== APZ42_024153 (Succinate-semialdehyde dehydrogenase), Daphnia magna [A0A0P5EC06] ==

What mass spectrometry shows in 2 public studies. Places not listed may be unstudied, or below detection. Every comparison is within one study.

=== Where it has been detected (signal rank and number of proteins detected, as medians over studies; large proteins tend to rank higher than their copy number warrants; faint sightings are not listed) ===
* gut | rank 360 of 5000 (1 study)
* whole organism | rank 520 of 2300 (1 study)
* whole body | rank 900 of 4400 (1 study)